Title: Suppressor of kinetochore protein 1 (skp1) in Schizosaccharomyces pombe

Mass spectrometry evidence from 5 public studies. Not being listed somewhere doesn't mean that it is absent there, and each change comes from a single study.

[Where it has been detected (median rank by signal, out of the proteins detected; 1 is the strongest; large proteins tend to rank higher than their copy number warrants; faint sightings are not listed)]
- cultured cells	no. 1500 of 2400 (3 studies, 700 to 1600)

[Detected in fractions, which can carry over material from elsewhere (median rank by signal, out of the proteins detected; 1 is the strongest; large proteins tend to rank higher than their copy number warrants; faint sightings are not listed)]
- cultured cells, culture medium	no. 760 of 2800 (1 study)

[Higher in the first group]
- thiamine (5 h, slp1 repression) vs 0 h [fission yeast p41-nmt1:slp1 cells grown in EMM]: 1.5-fold (n=4)
- phosphate-free medium for 12 h vs before starvation [Schizosaccharomyces pombe whole-cell lysates]: 1.4-fold
- phosphate-free medium for 24 h vs before starvation [Schizosaccharomyces pombe whole-cell lysates]: 1.4-fold